Title: PA2463 (POTRA domain-containing protein) in Pseudomonas aeruginosa

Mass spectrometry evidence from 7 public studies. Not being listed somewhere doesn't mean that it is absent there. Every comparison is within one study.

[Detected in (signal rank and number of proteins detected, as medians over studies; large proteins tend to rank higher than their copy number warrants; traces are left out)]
- cultured cells (Pseudomonas aeruginosa with Pseudomonas phage phiKZ); rank 930 of 3300 (1 study)
- cultured cells; rank 1600 of 3800 (5 studies, 870 to 2000)
- cultured cells (Pseudomonas aeruginosa with Pseudomonas phage WCHPA-P1); rank 2000 of 3400 (1 study)
- intracellular in epithelial cells (Pseudomonas aeruginosa with Homo sapiens); rank 2400 of 4200 (1 study)

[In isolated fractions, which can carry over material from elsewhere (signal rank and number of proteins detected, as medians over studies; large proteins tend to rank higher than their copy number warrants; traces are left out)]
- cultured cells, membranes; rank 40 of 430 (1 study)
- cultured cells, extracellular vesicles; rank 120 of 1200 (1 study)